**Sus scrofa XP_020923642.1, protein flightless-1 homolog isoform X2**

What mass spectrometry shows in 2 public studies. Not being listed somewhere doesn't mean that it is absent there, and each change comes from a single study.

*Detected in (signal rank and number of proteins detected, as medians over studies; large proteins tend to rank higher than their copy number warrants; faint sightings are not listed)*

heart | no. 1000 of 1700 (1 study)
skeletal muscle | no. 1200 of 2100 (1 study)
skeletal muscle (thigh) | no. 1100 of 1700 (1 study)
skeletal muscle (upper arm) | no. 1100 of 1600 (1 study)